# Chaetomium thermophilum Uncharacterized protein (CTHT_0033770)

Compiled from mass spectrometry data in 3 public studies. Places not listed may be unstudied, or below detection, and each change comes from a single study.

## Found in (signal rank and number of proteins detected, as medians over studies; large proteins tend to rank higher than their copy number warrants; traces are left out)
mycelium [#2100 of 3700 (1 study)]
cultured cells [#2500 of 5000 (1 study)]

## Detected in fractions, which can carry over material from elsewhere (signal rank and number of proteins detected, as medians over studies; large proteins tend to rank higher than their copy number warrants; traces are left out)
cultured cells, high-molecular-weight SEC fractions [#570 of 3000 (1 study)]